Title: Atp5pf – ATP synthase peripheral stalk subunit F6, mitochondrial, Rattus norvegicus

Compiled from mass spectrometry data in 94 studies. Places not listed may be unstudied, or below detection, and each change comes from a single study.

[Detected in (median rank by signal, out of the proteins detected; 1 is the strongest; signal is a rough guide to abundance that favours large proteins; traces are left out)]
• atrial cardiomyocytes  #36 of 4400 (1 study)
• kidney tubules  #51 of 5900 (1 study)
• glomerulus  #61 of 6200 (1 study)
• muscle  #72 of 1400 (1 study)
• medial prefrontal cortex  #130 of 4500 (1 study)
• kidney  #140 of 2900 (5 studies, 76 to 340)
• skeletal muscle  #150 of 2600 (2 studies, 84 to 210)
• heart ventricle  #140 of 2100 (1 study)
• right ventricle  #110 of 1000 (1 study)
• heart  #160 of 2100 (14 studies, middle half 71 to 230)
• heart left ventricle  #210 of 3000 (6 studies, 62 to 610)
• primary hepatocytes  #190 of 2200 (1 study)
• neocortex  #250 of 3300 (1 study)
• cardiomyocytes  #310 of 4000 (3 studies, 59 to 2100)
• ependymal cells  #170 of 1100 (1 study)
• cortical neurons  #310 of 3300 (2 studies, 180 to 430)
• bone marrow mesenchymal stromal cells  #460 of 7300 (1 study)
• hippocampus  #360 of 3800 (10 studies, middle half 220 to 1000)
• submandibular gland  #420 of 4700 (1 study)
• spinal dorsal horn  #270 of 1700 (1 study)
• spleen  #340 of 2600 (1 study)
• liver  #380 of 3000 (12 studies, middle half 150 to 870)
• INS-1 832/13 cells  #440 of 3200 (1 study)
• lung  #660 of 5100 (3 studies, 600 to 800)
• PC12 cells  #550 of 3600 (1 study)
• brain  #520 of 3100 (6 studies, 130 to 1600)
• testis  #530 of 3000 (4 studies, 260 to 1000)
• INS-1 cells  #680 of 4600 (1 study)
• spinal cord  #810 of 5500 (4 studies, 570 to 2500)
• retina  #290 of 690 (1 study)
• colon  #490 of 1800 (1 study)
• visual cortex  #500 of 1900 (1 study)
• biotube graft  #540 of 1600 (1 study)
• cerebellar white matter  #960 of 4900 (1 study)
• cerebellum molecular layer  #990 of 5100 (1 study)
• neurointermediate lobe of pituitary  #1200 of 7400 (2 studies, 1100 to 1300)
• lateral septum  #1100 of 3800 (1 study)
• prostate  #1100 of 3900 (1 study)
• liver microtissues  #550 of 880 (1 study)
• nucleus accumbens  #1500 of 5900 (2 studies, 1000 to 2000)
• astrocytes  #1200 of 3700 (1 study)
• primitive heart tube  #1800 of 7100 (1 study)
• thymus  #1300 of 3800 (1 study)
• NR8383 macrophages  #770 of 1300 (1 study)
• cardiac fibroblasts  #1100 of 2800 (1 study)
• NR8383 cells  #800 of 1300 (1 study)
• trigeminal ganglion  #1600 of 4800 (1 study)
• medial amygdala  #1800 of 4500 (1 study)
• cerebral cortex  #1800 of 3900 (1 study)
• frontal cortex  #2400 of 5800 (2 studies, 290 to 4600)
• heart primordium  #3800 of 7200 (1 study)

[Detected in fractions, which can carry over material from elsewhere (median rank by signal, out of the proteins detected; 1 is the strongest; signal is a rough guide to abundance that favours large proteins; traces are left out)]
• liver, microsomes  #85 of 5400 (1 study)
• striatum, membranes  #210 of 2400 (1 study)
• right ventricle, mitochondria  #450 of 2500 (1 study)
• prefrontal cortex, synaptosomes  #520 of 1800 (1 study)

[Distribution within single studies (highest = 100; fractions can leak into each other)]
• heart 100, skeletal muscle 29, kidney 18, liver 17, down to lung 2
• kidney 100, skeletal muscle 60, testis 16, lung 11
• kidney 100, liver 70, brain 66, testis 28
• fractions of INS-1E cells: membranes 100, whole 18, nucleus 18

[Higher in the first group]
• membrane-enriched fraction of rat L6 myoblast cell line differentiated into myotubes | 7-day myotubes vs undifferentiated myoblasts | 1.8× (n=3)

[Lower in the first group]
• liver of male Sprague-Dawley rats | pork protein diet vs casein diet | 2.3× (n=10)
• rat RCS chondrosarcoma cells | Torin1 vs untreated, Fam134a knockout | 1.8× (n=4)

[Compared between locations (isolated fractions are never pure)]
• Rattus norvegicus | cardiac fibroblasts vs cardiomyocytes | 6.5× lower (n=3)
• femoral bone tissue of rats | defect callus with scaffold vs contralateral bone, diabetic rats, 21 days | 3.4× higher (n=4)
• Rattus norvegicus INS-1E cells | membrane fraction vs total lysate | 4.5× higher (n=3)
• Rattus norvegicus | kidney vs lung | 9.7× higher (n=8, technical repeats)
• Rattus norvegicus | tubules vs glomeruli, after ex vivo perifusion | 1.8× higher (n=3)
• Rattus norvegicus | lung vs kidney | 9.7× lower (n=4)
• Rattus norvegicus | skeletal muscle vs liver, both fresh frozen | 3.6× higher (n=4)
• Rattus norvegicus | skeletal muscle vs heart | 2.8× lower (n=8, technical repeats)
• Rattus norvegicus | leg muscle vs kidney | 1.5× lower (n=4)
• Rattus norvegicus | testis vs liver, both fresh frozen | 2.7× lower (n=4)
• Rattus norvegicus | testis vs kidney | 6× lower (n=4)
• Rattus norvegicus | testis vs liver | 2.4× lower (n=3)